== Neurospora crassa NCU00397 SGNH hydrolase-type esterase domain-containing protein ==

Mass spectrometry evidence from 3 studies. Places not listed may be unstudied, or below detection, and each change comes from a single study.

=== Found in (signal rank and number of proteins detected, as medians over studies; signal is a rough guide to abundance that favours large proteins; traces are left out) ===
• conidia	no. 940 of 3600 (1 study)
• mycelium	no. 1100 of 3600 (1 study)
• cultured cells	no. 1100 of 3200 (2 studies, 790 to 1300)